Title: ZFP36L1 (ZFP36 ring finger protein like 1) in Bos taurus [A7MB98]

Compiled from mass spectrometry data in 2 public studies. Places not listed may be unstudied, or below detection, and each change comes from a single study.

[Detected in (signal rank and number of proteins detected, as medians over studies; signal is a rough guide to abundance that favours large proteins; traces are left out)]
myoblasts | no. 3000 of 4800 (1 study)

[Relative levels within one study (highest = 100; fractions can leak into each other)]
endometrium decellularized extracellular matrix 100, oviduct decellularized extracellular matrix 36, ovarian cortex decellularized extracellular matrix 29, ovarian medulla decellularized extracellular matrix 25

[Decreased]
primary bovine myoblast lines derived from skeletal muscle and expanded in culture; conventional differentiation medium vs undifferentiated myoblasts in myoblast medium: 1.8x (n=2)

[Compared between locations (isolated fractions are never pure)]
Bos taurus decellularized extracellular matrix; endometrium vs oviduct: 2.3x higher (n=10)